**Phosphoglycerate mutase (PGAM2), Sus scrofa [B5KJG2]**

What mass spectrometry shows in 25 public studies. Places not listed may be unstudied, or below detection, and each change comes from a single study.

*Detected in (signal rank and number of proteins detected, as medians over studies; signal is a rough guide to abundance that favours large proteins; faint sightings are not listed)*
- fermented sausage (Sus scrofa with Lactococcus lactis)	no. 12 of 1900 (1 study)
- skeletal muscle	no. 28 of 1900 (2 studies, 26 to 29)
- sperm	no. 43 of 1700 (1 study)
- skeletal muscle	no. 33 of 780 (1 study)
- longissimus dorsi muscle	no. 110 of 5100 (1 study)
- sperm	no. 60 of 1500 (2 studies, 47 to 73)
- right ventricle	no. 120 of 5000 (1 study)
- left ventricle	no. 130 of 5000 (1 study)
- left atrium	no. 150 of 5200 (1 study)
- right atrium	no. 160 of 5200 (1 study)
- heart left ventricle	no. 110 of 2400 (2 studies, 65 to 160)
- vocal fold	no. 140 of 1600 (1 study)
- breast	no. 160 of 2200 (1 study)
- pituitary gland	no. 280 of 6400 (1 study)
- heart	no. 130 of 1400 (1 study)
- pancreatic ductal organoids	no. 380 of 8300 (1 study)
- heart	no. 270 of 2400 (1 study)
- blood plasma	no. 180 of 1000 (1 study)
- cerebral cortex	no. 400 of 4600 (1 study)
- cerebrospinal fluid	no. 280 of 740 (1 study)
- caudate nucleus	no. 1000 of 5100 (1 study)
- lung	no. 1100 of 6100 (1 study)
- small intestine submucosa	no. 630 of 1300 (1 study)

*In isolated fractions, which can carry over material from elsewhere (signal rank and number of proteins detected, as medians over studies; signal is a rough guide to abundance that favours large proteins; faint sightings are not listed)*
- meat exudate, peptides below 10 kDa	no. 19 of 99 (1 study)
- kidney, cytosol	no. 110 of 1600 (1 study)
- blood plasma, depleted of abundant proteins	no. 170 of 1100 (1 study)
- seminal plasma, extracellular vesicles	no. 300 of 1700 (3 studies, 190 to 310)

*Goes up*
- longissimus dorsi muscle of large-body Lijiang pigs; 6 months vs 0 months old, large-body Lijiang pigs: 20× (n=3)
- longissimus dorsi muscle of small-body Lijiang pigs; 6 months vs 0 months old, small-body Lijiang pigs: 15× (n=3)
- exudate from pork longissimus lumborum muscle, peptides below 10 kDa; storage at 4 C for 15 days vs fresh: 3.4× (n=3)

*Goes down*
- skeletal muscle (tibialis cranialis) of 3.5-month-old pigs; Duchenne muscular dystrophy model (DMD exon 52 deletion) vs wild type: 1.8× (n=3)